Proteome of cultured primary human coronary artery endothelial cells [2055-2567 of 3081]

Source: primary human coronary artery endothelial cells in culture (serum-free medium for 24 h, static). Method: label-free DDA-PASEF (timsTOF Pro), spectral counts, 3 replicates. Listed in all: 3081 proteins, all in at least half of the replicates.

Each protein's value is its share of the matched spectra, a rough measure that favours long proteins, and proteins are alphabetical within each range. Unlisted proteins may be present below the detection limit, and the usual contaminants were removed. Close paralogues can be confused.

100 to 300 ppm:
ABR (Active breakpoint cluster region-related protein); ARMC1 (Armadillo repeat-containing protein 1); BCL2L13 (Bcl-2-like protein 13); CD151 (CD151 antigen); CDK5RAP3 (CDK5 regulatory subunit-associated protein 3); EOGT (EGF domain-specific O-linked N-acetylglucosamine transferase); EXOC1 (Exocyst complex component 1); FMNL3 (Formin-like protein 3); GSTM3 (Glutathione S-transferase Mu 3).
GSTZ1 (Maleylacetoacetate isomerase); HK2 (Hexokinase-2); ITM2B (Integral membrane protein 2B); NCSTN (Nicastrin); NME3 (Nucleoside diphosphate kinase 3); PAM (Peptidyl-glycine alpha-amidating monooxygenase); PGP (Glycerol-3-phosphate phosphatase); RHOJ (Rho-related GTP-binding protein RhoJ); SCAMP1 (Secretory carrier-associated membrane protein 1).
SLC25A12 (Electrogenic aspartate/glutamate antiporter SLC25A12, mitochondrial); SRSF11 (Serine/arginine-rich splicing factor 11); TANC1 (Protein TANC1); USP9X (Ubiquitin carboxyl-terminal hydrolase 9X); VTI1B (Vesicle transport through interaction with t-SNAREs homolog 1B); WDR45B (WD repeat domain phosphoinositide-interacting protein 3).

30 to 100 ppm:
AAMP (Angio-associated migratory cell protein); AARSD1 (Alanyl-tRNA editing protein Aarsd1); AASDHPPT (L-aminoadipate-semialdehyde dehydrogenase-phosphopantetheinyl transferase); ACADSB (Short/branched chain specific acyl-CoA dehydrogenase, mitochondrial); ACAP2 (Arf-GAP with coiled-coil, ANK repeat and PH domain-containing protein 2); ACOT13 (Acyl-coenzyme A thioesterase 13); ACP5 (Tartrate-resistant acid phosphatase type 5); ADGRG1 (Adhesion G-protein coupled receptor G1); ADGRL4 (Adhesion G protein-coupled receptor L4); ADIRF (Adipogenesis regulatory factor); AFDN (Afadin); AGFG2 (Arf-GAP domain and FG repeat-containing protein 2); AGRN (Agrin); AKT1 (RAC-alpha serine/threonine-protein kinase); ALDH16A1 (Aldehyde dehydrogenase family 16 member A1); ALDOC (Fructose-bisphosphate aldolase C); ALG1 (Chitobiosyldiphosphodolichol beta-mannosyltransferase); AMPD2 (AMP deaminase 2); ANKFY1 (Rabankyrin-5); ANO10 (Anoctamin-10); AP1S1 (AP-1 complex subunit sigma-1A); ARFGAP1 (ADP-ribosylation factor GTPase-activating protein 1).
ARFGAP3 (ADP-ribosylation factor GTPase-activating protein 3); ARFGEF2 (Brefeldin A-inhibited guanine nucleotide-exchange protein 2); ARHGAP24 (Rho GTPase-activating protein 24); ARHGEF2 (Rho guanine nucleotide exchange factor 2); ARL1 (ADP-ribosylation factor-like protein 1); ARMC6 (Armadillo repeat-containing protein 6); ASCC2 (Activating signal cointegrator 1 complex subunit 2); ASH2L (Set1/Ash2 histone methyltransferase complex subunit ASH2); ASL (Argininosuccinate lyase); ASMTL (Probable bifunctional dTTP/UTP pyrophosphatase/methyltransferase protein); ASRGL1 (Isoaspartyl peptidase/L-asparaginase); ATG3 (Ubiquitin-like-conjugating enzyme ATG3); ATG4B (Cysteine protease ATG4B); ATG5 (Autophagy protein 5); ATP2C1 (Calcium-transporting ATPase type 2C member 1); ATP5ME (ATP synthase F(0) complex subunit e, mitochondrial); ATP5MK (ATP synthase F(0) complex subunit k, mitochondrial); ATP6AP2 (Renin receptor); ATP6V0C (V-type proton ATPase 16 kDa proteolipid subunit c); B3GLCT (Beta-1,3-glucosyltransferase); BCAP29 (B-cell receptor-associated protein 29); BCL10 (B-cell lymphoma/leukemia 10).
BET1 (BET1 homolog); BGN (Biglycan); BTF3L4 (Transcription factor BTF3 homolog 4); BZW2 (eIF5-mimic protein 1); C12orf57 (Protein C10); C19orf25 (UPF0449 protein C19orf25); C1QTNF5 (Complement C1q tumor necrosis factor-related protein 5); C3 (Complement C3); C4A (Complement C4-A); CASP6 (Caspase-6); CBR3 (Carbonyl reductase [NADPH] 3); CC2D1A (Coiled-coil and C2 domain-containing protein 1A); CCDC43 (Coiled-coil domain-containing protein 43); CD2BP2 (CD2 antigen cytoplasmic tail-binding protein 2); CD320 (CD320 antigen); CD93 (Complement component C1q receptor); CDC42BPA (Serine/threonine-protein kinase MRCK alpha); CDH2 (Cadherin-2); CDIPT (CDP-diacylglycerol--inositol 3-phosphatidyltransferase); CDK1 (Cyclin-dependent kinase 1); CDKN2A (Cyclin-dependent kinase inhibitor 2A); CEBPZ (CCAAT/enhancer-binding protein zeta).
CELF2 (CUGBP Elav-like family member 2); CETN2 (Centrin-2); CGNL1 (Cingulin-like protein 1); CHCHD6 (MICOS complex subunit MIC25); CHMP3 (Charged multivesicular body protein 3); CHMP4A (Charged multivesicular body protein 4a); CLASP1 (CLIP-associating protein 1); CLDN5 (Claudin-5); CLUH (Clustered mitochondria protein homolog); CMBL (Carboxymethylenebutenolidase homolog); CMC1 (COX assembly mitochondrial protein homolog); CNRIP1 (CB1 cannabinoid receptor-interacting protein 1); COA3 (Cytochrome c oxidase assembly factor 3 homolog, mitochondrial); COMMD1 (COMM domain-containing protein 1); COMMD9 (COMM domain-containing protein 9); COPG2 (Coatomer subunit gamma-2); COPS7B (COP9 signalosome complex subunit 7b); COX17 (Cytochrome c oxidase copper chaperone); COX6C (Cytochrome c oxidase subunit 6C); COX7A2 (Cytochrome c oxidase subunit 7A2, mitochondrial); CPSF2 (Cleavage and polyadenylation specificity factor subunit 2); CPT2 (Carnitine O-palmitoyltransferase 2, mitochondrial).
CRAT (Carnitine O-acetyltransferase); CRYZ (Quinone oxidoreductase); CSTF2 (Cleavage stimulation factor subunit 2); CTNNBL1 (Beta-catenin-like protein 1); CUL3 (Cullin-3); CUL5 (Cullin-5); CUSTOS (Protein CUSTOS); CWC15 (Spliceosome-associated protein CWC15 homolog); CYB5R1 (NADH-cytochrome b5 reductase 1); CYRIB (CYFIP-related Rac1 interactor B); DBT (Lipoamide acyltransferase component of branched-chain alpha-keto acid dehydrogenase complex, mitochondrial); DCTN3 (Dynactin subunit 3); DDB2 (DNA damage-binding protein 2); DDI2 (Protein DDI1 homolog 2); DDX18 (ATP-dependent RNA helicase DDX18); DDX27 (Probable ATP-dependent RNA helicase DDX27); DDX39A (ATP-dependent RNA helicase DDX39A); DECR2 (Peroxisomal 2,4-dienoyl-CoA reductase [(3E)-enoyl-CoA-producing]); DHRS1 (Dehydrogenase/reductase SDR family member 1); DIS3 (Exosome complex exonuclease RRP44); DLG1 (Disks large homolog 1); DNAJA3 (DnaJ homolog subfamily A member 3, mitochondrial).
DNAJC11 (DnaJ homolog subfamily C member 11); DOCK4 (Dedicator of cytokinesis protein 4); DOCK9 (Dedicator of cytokinesis protein 9); DOHH (Deoxyhypusine hydroxylase); DPY19L1 (Protein C-mannosyl-transferase DPY19L1); DR1 (Protein Dr1); DRG2 (Developmentally-regulated GTP-binding protein 2); DTD1 (D-aminoacyl-tRNA deacylase 1); EBNA1BP2 (Probable rRNA-processing protein EBP2); EFL1 (Elongation factor-like GTPase 1); EIF2B1 (Translation initiation factor eIF2B subunit alpha); EIF4EBP1 (Eukaryotic translation initiation factor 4E-binding protein 1); EMC7 (Endoplasmic reticulum membrane protein complex subunit 7); ENDOD1 (Endonuclease domain-containing 1 protein); ENO2 (Gamma-enolase); ENOSF1 (Mitochondrial enolase superfamily member 1); ENPP4 (Bis(5'-adenosyl)-triphosphatase ENPP4); EPB41 (Protein 4.1); ERLIN2 (Erlin-2); ERMP1 (Endoplasmic reticulum metallopeptidase 1); EXOC4 (Exocyst complex component 4); EXOC6B (Exocyst complex component 6B).
EXOC7 (Exocyst complex component 7); EXOC8 (Exocyst complex component 8); EXOSC1 (Exosome complex component CSL4); EXOSC3 (Exosome complex component RRP40); EXOSC9 (Exosome complex component RRP45); FAH (Fumarylacetoacetase); FBN1 (Fibrillin-1); FCGRT (IgG receptor FcRn large subunit p51); FDX2 (Ferredoxin-2, mitochondrial); FEN1 (Flap endonuclease 1); FGF2 (Fibroblast growth factor 2); FHOD1 (FH1/FH2 domain-containing protein 1); FILIP1L (Filamin A-interacting protein 1-like); FLI1 (Friend leukemia integration 1 transcription factor); FN3K (Fructosamine-3-kinase); FN3KRP (Ketosamine-3-kinase); FNBP1L (Formin-binding protein 1-like); FOXK1 (Forkhead box protein K1); FTSJ3 (pre-rRNA 2'-O-ribose RNA methyltransferase FTSJ3); GADD45GIP1 (Large ribosomal subunit protein mL64); GALE (UDP-glucose 4-epimerase); GALK2 (N-acetylgalactosamine kinase).
GAMT (Guanidinoacetate N-methyltransferase); GATAD2B (Transcriptional repressor p66-beta); GATD1 (Glutamine amidotransferase-like class 1 domain-containing protein 1); GCSH (Glycine cleavage system H protein, mitochondrial); GDI1 (Rab GDP dissociation inhibitor alpha); GEMIN5 (Gem-associated protein 5); GFUS (GDP-L-fucose synthase); GID8 (Glucose-induced degradation protein 8 homolog); GIGYF2 (GRB10-interacting GYF protein 2); GIPC2 (PDZ domain-containing protein GIPC2); GJA1 (Gap junction alpha-1 protein); GLCE (D-glucuronyl C5-epimerase); GLYR1 (Cytokine-like nuclear factor N-PAC); GMDS (GDP-mannose 4,6 dehydratase); GNB4 (Guanine nucleotide-binding protein subunit beta-4); GNG11 (Guanine nucleotide-binding protein G(I)/G(S)/G(O) subunit gamma-11); GNL3 (Guanine nucleotide-binding protein-like 3); GNPDA2 (Glucosamine-6-phosphate deaminase 2); GOLGA2 (Golgin subfamily A member 2); GOLM1 (Golgi membrane protein 1); GOPC (Golgi-associated PDZ and coiled-coil motif-containing protein); GOSR1 (Golgi SNAP receptor complex member 1).
GPD1L (Glycerol-3-phosphate dehydrogenase 1-like protein); GTF2E2 (Transcription initiation factor IIE subunit beta); H1-4 (Histone H1.4); H2AC4 (Histone H2A type 1-B/E); HDHD5 (Haloacid dehalogenase-like hydrolase domain-containing 5); HIGD2A (HIG1 domain family member 2A, mitochondrial); HMBS (Porphobilinogen deaminase); HMG20A (High mobility group protein 20A); HSBP1 (Heat shock factor-binding protein 1); HSDL2 (Hydroxysteroid dehydrogenase-like protein 2); HTATIP2 (Protein HTATIP2); HYI (Putative hydroxypyruvate isomerase); IFIT5 (Interferon-induced protein with tetratricopeptide repeats 5); IKBKG (NF-kappa-B essential modulator); ILKAP (Integrin-linked kinase-associated serine/threonine phosphatase 2C); IMPDH1 (Inosine-5'-monophosphate dehydrogenase 1); IRF2BP2 (Interferon regulatory factor 2-binding protein 2); ISOC1 (Isochorismatase domain-containing protein 1); ISOC2 (Isochorismatase domain-containing protein 2); ITFG1 (T-cell immunomodulatory protein); ITPRID2 (Protein ITPRID2); JAK1 (Tyrosine-protein kinase JAK1).
KCMF1 (E3 ubiquitin-protein ligase KCMF1); KGD4 (Alpha-ketoglutarate dehydrogenase component 4); KIF2A (Kinesin-like protein KIF2A); LACTB (Serine beta-lactamase-like protein LACTB, mitochondrial); LAMTOR5 (Ragulator complex protein LAMTOR5); LARP4 (La-related protein 4); LBR (Delta(14)-sterol reductase LBR); LGMN (Legumain); LRRC8C (Volume-regulated anion channel subunit LRRC8C); LRSAM1 (E3 ubiquitin-protein ligase LRSAM1); LSM14A (Protein LSM14 homolog A); LSM5 (U6 snRNA-associated Sm-like protein LSm5); LSM6 (U6 snRNA-associated Sm-like protein LSm6); LSS (Lanosterol synthase); LZIC (Protein LZIC); M6PR (Cation-dependent mannose-6-phosphate receptor); MAGT1 (Dolichyl-diphosphooligosaccharide--protein glycosyltransferase subunit MAGT1); MAK16 (Protein MAK16 homolog); MAP2K1 (Dual specificity mitogen-activated protein kinase kinase 1); MAP2K3 (Dual specificity mitogen-activated protein kinase kinase 3); MAP2K4 (Dual specificity mitogen-activated protein kinase kinase 4); MAP7D1 (MAP7 domain-containing protein 1).
MAPK14 (Mitogen-activated protein kinase 14); MAVS (Mitochondrial antiviral-signaling protein); MBLAC2 (Acyl-coenzyme A thioesterase MBLAC2); MBNL1 (Muscleblind-like protein 1); MBOAT7 (Membrane-bound acylglycerophosphatidylinositol O-acyltransferase MBOAT7); MCRIP1 (Mapk-regulated corepressor-interacting protein 1); MCU (Calcium uniporter protein, mitochondrial); ME1 (NADP-dependent malic enzyme); MED4 (Mediator of RNA polymerase II transcription subunit 4); MFF (Mitochondrial fission factor); MFGE8 (Lactadherin); MFSD10 (Major facilitator superfamily domain-containing protein 10); MIA3 (Transport and Golgi organization protein 1 homolog); MINPP1 (Multiple inositol polyphosphate phosphatase 1); MLST8 (Target of rapamycin complex subunit LST8); MPDU1 (Mannose-P-dolichol utilization defect 1 protein); MPRIP (Myosin phosphatase Rho-interacting protein); MPZL2 (Myelin protein zero-like protein 2); MRC2 (C-type mannose receptor 2); MRPL14 (Large ribosomal subunit protein uL14m); MRPL19 (Large ribosomal subunit protein bL19m); MRPL2 (Large ribosomal subunit protein uL2m).
MRPL22 (Large ribosomal subunit protein uL22m); MRPL24 (Large ribosomal subunit protein uL24m); MRPL38 (Large ribosomal subunit protein mL38); MRPL40 (Large ribosomal subunit protein mL40); MRPL41 (Large ribosomal subunit protein mL41); MRPL43 (Large ribosomal subunit protein mL43); MRPL45 (Large ribosomal subunit protein mL45); MRPL48 (Large ribosomal subunit protein mL48); MRPL55 (Large ribosomal subunit protein mL55); MRPL58 (Large ribosomal subunit protein mL62); MRPS14 (Small ribosomal subunit protein uS14m); MRRF (Ribosome-recycling factor, mitochondrial); MRTO4 (mRNA turnover protein 4 homolog); MTCH1 (Mitochondrial carrier homolog 1); MTFR1L (Mitochondrial fission regulator 1-like); MTREX (Exosome RNA helicase MTR4); MXRA7 (Matrix-remodeling-associated protein 7); MYCBP (c-Myc-binding protein); MYEF2 (Myelin expression factor 2); MZT2B (Mitotic-spindle organizing protein 2B); NADK2 (NAD kinase 2, mitochondrial); NAT10 (RNA cytidine acetyltransferase).
NCK1 (SH2/SH3 adapter protein NCK1); NDUFA11 (NADH dehydrogenase [ubiquinone] 1 alpha subcomplex subunit 11); NDUFA2 (NADH dehydrogenase [ubiquinone] 1 alpha subcomplex subunit 2); NDUFB3 (NADH dehydrogenase [ubiquinone] 1 beta subcomplex subunit 3); NDUFB7 (NADH dehydrogenase [ubiquinone] 1 beta subcomplex subunit 7); NDUFC2 (NADH dehydrogenase [ubiquinone] 1 subunit C2); NDUFS4 (NADH dehydrogenase [ubiquinone] iron-sulfur protein 4, mitochondrial); NECAP2 (Adaptin ear-binding coat-associated protein 2); NECTIN2 (Nectin-2); NEDD8 (Ubiquitin-like protein NEDD8); NEK7 (Serine/threonine-protein kinase Nek7); NELFB (Negative elongation factor B); NFKB1 (Nuclear factor NF-kappa-B p105 subunit); NHP2 (H/ACA ribonucleoprotein complex subunit 2); NIF3L1 (NIF3-like protein 1); NIPSNAP2 (Protein NipSnap homolog 2); NIPSNAP3A (Protein NipSnap homolog 3A); NOC2L (Nucleolar complex protein 2 homolog); NOL6 (Nucleolar protein 6); NOP16 (Nucleolar protein 16); NOTCH1 (Neurogenic locus notch homolog protein 1); NT5C2 (Cytosolic purine 5'-nucleotidase).
NTMT1 (N-terminal Xaa-Pro-Lys N-methyltransferase 1); NUDCD2 (NudC domain-containing protein 2); NUP133 (Nuclear pore complex protein Nup133); NUP155 (Nuclear pore complex protein Nup155); NUP160 (Nuclear pore complex protein Nup160); NUP214 (Nuclear pore complex protein Nup214); NUP54 (Nucleoporin p54); NUP88 (Nuclear pore complex protein Nup88); OSGEP (tRNA N6-adenosine threonylcarbamoyltransferase); OVCA2 (Esterase OVCA2); PAAF1 (Proteasomal ATPase-associated factor 1); PCDH1 (Protocadherin-1); PCID2 (PCI domain-containing protein 2); PDAP1 (28 kDa heat- and acid-stable phosphoprotein); PDCD10 (Programmed cell death protein 10); PDPR (Pyruvate dehydrogenase phosphatase regulatory subunit, mitochondrial); PDS5B (Sister chromatid cohesion protein PDS5 homolog B); PEF1 (Peflin); PGF (Placenta growth factor); PGRMC2 (Membrane-associated progesterone receptor component 2); PHF6 (PHD finger protein 6); PI4K2A (Phosphatidylinositol 4-kinase type 2-alpha).
PIGK (GPI-anchor transamidase); PIK3C2A (Phosphatidylinositol 4-phosphate 3-kinase C2 domain-containing subunit alpha); PIK3C3 (Phosphatidylinositol 3-kinase catalytic subunit type 3); PIN4 (Peptidyl-prolyl cis-trans isomerase NIMA-interacting 4); PIP4K2A (Phosphatidylinositol 5-phosphate 4-kinase type-2 alpha); PIR (Pirin); PITHD1 (PITH domain-containing protein 1); PKN1 (Serine/threonine-protein kinase N1); PLAA (Phospholipase A-2-activating protein); PLAUR (Urokinase plasminogen activator surface receptor); PLCG1 (1-phosphatidylinositol 4,5-bisphosphate phosphodiesterase gamma-1); PLSCR3 (Phospholipid scramblase 3); PLSCR4 (Phospholipid scramblase 4); PMM2 (Phosphomannomutase 2); POGLUT2 (Protein O-glucosyltransferase 2); POLR2C (DNA-directed RNA polymerase II subunit RPB3); POLR2H (DNA-directed RNA polymerases I, II, and III subunit RPABC3); PPIG (Peptidyl-prolyl cis-trans isomerase G); PPIH (Peptidyl-prolyl cis-trans isomerase H); PPP1R10 (Serine/threonine-protein phosphatase 1 regulatory subunit 10); PPP2R1B (Serine/threonine-protein phosphatase 2A 65 kDa regulatory subunit A beta isoform); PPP2R5D (Serine/threonine-protein phosphatase 2A 56 kDa regulatory subunit delta isoform).
PPP3R1 (Calcineurin subunit B type 1); PRKAA1 (5'-AMP-activated protein kinase catalytic subunit alpha-1); PRKRA (Interferon-inducible double-stranded RNA-dependent protein kinase activator A); PRPF3 (U4/U6 small nuclear ribonucleoprotein Prp3); PSMB8 (Proteasome subunit beta type-8); PSMF1 (Proteasome inhibitor PI31 subunit); PTBP3 (Polypyrimidine tract-binding protein 3); PTMA (Prothymosin alpha); PTP4A2 (Protein tyrosine phosphatase type IVA 2); PTPRB (Receptor-type tyrosine-protein phosphatase beta); PUM1 (Pumilio homolog 1); PUS1 (Pseudouridylate synthase 1 homolog); PUS7 (Pseudouridylate synthase 7 homolog); PWP2 (Periodic tryptophan protein 2 homolog); RAB32 (Ras-related protein Rab-32); RAB3B (Ras-related protein Rab-3B); RAB3D/RAB3A (Ras-related protein Rab-3D); RAB3GAP2 (Rab3 GTPase-activating protein non-catalytic subunit); RABEP2 (Rab GTPase-binding effector protein 2); RABGAP1 (Rab GTPase-activating protein 1); RALB (Ras-related protein Ral-B); RBM10 (RNA-binding protein 10).
RBM26 (RNA-binding protein 26); RBMS1 (RNA-binding motif, single-stranded-interacting protein 1); RCL1 (RNA 3'-terminal phosphate cyclase-like protein); RDH11 (Retinol dehydrogenase 11); RELA (Transcription factor p65); RELL1 (RELT-like protein 1); RFK (Riboflavin kinase); RHEB (GTP-binding protein Rheb); RHOB (Rho-related GTP-binding protein RhoB); RHOG (Rho-related GTP-binding protein RhoG); RMDN1 (Regulator of microtubule dynamics protein 1); ROCK2 (Rho-associated protein kinase 2); RP2 (Protein XRP2); RPA1 (Replication protein A 70 kDa DNA-binding subunit); RPE (Ribulose-phosphate 3-epimerase); RPF2 (Ribosome production factor 2 homolog); RPL34 (Large ribosomal subunit protein eL34); RPL35 (Large ribosomal subunit protein uL29); RTN3 (Reticulon-3); RWDD1 (RWD domain-containing protein 1); SAFB (Scaffold attachment factor B1); SARS2 (Serine--tRNA ligase, mitochondrial).
SCARB1 (Scavenger receptor class B member 1); SCO2 (Protein SCO2 homolog, mitochondrial); SCOC (Short coiled-coil protein); SCRIB (Protein scribble homolog); SCYL2 (SCY1-like protein 2); SEC14L2 (SEC14-like protein 2); SEC24A (Protein transport protein Sec24A); SEC61B (Protein transport protein Sec61 subunit beta); SELENOF (Selenoprotein F); SETD7 (Histone-lysine N-methyltransferase SETD7); SF3B4 (Splicing factor 3B subunit 4); SGTB (Small glutamine-rich tetratricopeptide repeat-containing protein beta); SH3BP4 (SH3 domain-binding protein 4); SIAE (Sialate O-acetylesterase); SKIC2 (Superkiller complex protein 2); SKIC3 (Superkiller complex protein 3); SLC12A9 (Solute carrier family 12 member 9); SLC16A1 (Monocarboxylate transporter 1); SLC25A20 (Mitochondrial carnitine/acylcarnitine carrier protein); SLC27A4 (Long-chain fatty acid transport protein 4); SLC29A1 (Equilibrative nucleoside transporter 1); SLC44A1 (Choline transporter-like protein 1).
SLFN5 (Schlafen family member 5); SMAD1 (Mothers against decapentaplegic homolog 1); SMAD3 (Mothers against decapentaplegic homolog 3); SMAP (Small acidic protein); SMNDC1 (Survival of motor neuron-related-splicing factor 30); SNAPIN (SNARE-associated protein Snapin); SNRNP27 (U4/U6.U5 small nuclear ribonucleoprotein 27 kDa protein); SNTB2 (Beta-2-syntrophin); SON (Protein SON); SPATS2 (Spermatogenesis-associated serine-rich protein 2); SPCS3 (Signal peptidase complex subunit 3); SPPL2A (Signal peptide peptidase-like 2A); SPRYD4 (SPRY domain-containing protein 4); SRGN (Serglycin); SRP19 (Signal recognition particle 19 kDa protein); SRSF6 (Serine/arginine-rich splicing factor 6); SRXN1 (Sulfiredoxin-1); SSU72 (RNA polymerase II subunit A C-terminal domain phosphatase SSU72); STAT5A (Signal transducer and activator of transcription 5A); STIM1 (Stromal interaction molecule 1); STK10 (Serine/threonine-protein kinase 10); STXBP1 (Syntaxin-binding protein 1).
SUMF1 (Formylglycine-generating enzyme); SUPT4H1 (Transcription elongation factor SPT4); SUPT5H (Transcription elongation factor SPT5); SYAP1 (Synapse-associated protein 1); SYNJ2BP (Synaptojanin-2-binding protein); TACC1 (Transforming acidic coiled-coil-containing protein 1); TAOK1 (Serine/threonine-protein kinase TAO1); TATDN1 (Deoxyribonuclease TATDN1); TBC1D4 (TBC1 domain family member 4); TBCE (Tubulin-specific chaperone E); TBL2 (Transducin beta-like protein 2); TCAF2 (TRPM8 channel-associated factor 2); TFCP2 (Alpha-globin transcription factor CP2); TGFBI (Transforming growth factor-beta-induced protein ig-h3); THOC7 (THO complex subunit 7); TIE1 (Tyrosine-protein kinase receptor Tie-1); TIMM10 (Mitochondrial import inner membrane translocase subunit Tim10); TM9SF4 (Transmembrane 9 superfamily member 4); TMED1 (Transmembrane emp24 domain-containing protein 1); TMED4 (Transmembrane emp24 domain-containing protein 4); TMEM126A (Transmembrane protein 126A); TMEM30A (Cell cycle control protein 50A).
TNFSF4 (Tumor necrosis factor ligand superfamily member 4); TOR1AIP2 (Torsin-1A-interacting protein 2); TRIP13 (Pachytene checkpoint protein 2 homolog); TRMT10C (tRNA methyltransferase 10 homolog C); TSC22D1 (TSC22 domain family protein 1); TSFM (Elongation factor Ts, mitochondrial); TSPO (Translocator protein); TST (Thiosulfate sulfurtransferase); TTYH3 (Protein tweety homolog 3); TUBA4A (Tubulin alpha-4A chain); UBA3 (NEDD8-activating enzyme E1 catalytic subunit); UBE2D3 (Ubiquitin-conjugating enzyme E2 D3); UBE2G2 (Ubiquitin-conjugating enzyme E2 G2); UBE2H (Ubiquitin-conjugating enzyme E2 H); UBE2R2 (Ubiquitin-conjugating enzyme E2 R2); UBQLN1 (Ubiquilin-1); UBR4 (E3 ubiquitin-protein ligase UBR4); UBXN7 (UBX domain-containing protein 7); UCHL5 (Ubiquitin carboxyl-terminal hydrolase isozyme L5); UFC1 (Ubiquitin-fold modifier-conjugating enzyme 1); UFD1 (Ubiquitin recognition factor in ER-associated degradation protein 1); USE1 (Vesicle transport protein USE1).
USP10 (Ubiquitin carboxyl-terminal hydrolase 10); USP22 (Ubiquitin carboxyl-terminal hydrolase 22); UTP4 (U3 small nucleolar RNA-associated protein 4 homolog); VAMP5 (Vesicle-associated membrane protein 5); VPS13C (Intermembrane lipid transfer protein VPS13C); VPS26B (Vacuolar protein sorting-associated protein 26B); VPS26C (Vacuolar protein sorting-associated protein 26C); VPS33A (Vacuolar protein sorting-associated protein 33A); VPS45 (Vacuolar protein sorting-associated protein 45); VPS4A (Vacuolar protein sorting-associated protein 4A); WASHC5 (WASH complex subunit 5); WDR18 (WD repeat-containing protein 18); WDR4 (tRNA (guanine-N(7)-)-methyltransferase non-catalytic subunit WDR4); WDR55 (WD repeat-containing protein 55); WDR6 (tRNA (34-2'-O)-methyltransferase regulator WDR6); WTAP (Pre-mRNA-splicing regulator WTAP); WWTR1 (WW domain-containing transcription regulator protein 1); XPO7 (Exportin-7); XPOT (Exportin-T); XRCC1 (DNA repair protein XRCC1); YKT6 (Synaptobrevin homolog YKT6); YME1L1 (ATP-dependent zinc metalloprotease YME1L1).
YY1 (Transcriptional repressor protein YY1); ZC3H14 (Zinc finger CCCH domain-containing protein 14); ZC3H18 (Zinc finger CCCH domain-containing protein 18); ZNF207 (BUB3-interacting and GLEBS motif-containing protein ZNF207); ZNF512 (Zinc finger protein 512).